# Proteasome subunit beta (VIT_07s0151g00690), Vitis vinifera

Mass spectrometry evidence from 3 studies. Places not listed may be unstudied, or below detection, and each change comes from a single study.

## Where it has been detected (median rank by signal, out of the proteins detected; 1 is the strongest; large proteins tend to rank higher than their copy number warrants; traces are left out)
* leaf petiole (Vitis vinifera with Grapevine red blotch virus): #470 of 4000 (1 study)
* leaf petiole: #490 of 3900 (1 study)
* berry mesocarp: #290 of 1400 (1 study)
* berry skin (Vitis vinifera with Vitis berlandieri with Vitis riparia): #290 of 1000 (1 study)
* berry skin (Vitis vinifera with Vitis labrusca): #260 of 820 (1 study)
* berry skin: #420 of 1000 (1 study)
* leaf (Vitis vinifera with Grapevine red blotch virus): #730 of 3000 (1 study)
* leaf: #760 of 2900 (1 study)
* young leaf: #800 of 2400 (1 study)
* young leaf (Vitis vinifera with Grapevine red blotch virus): #830 of 2400 (1 study)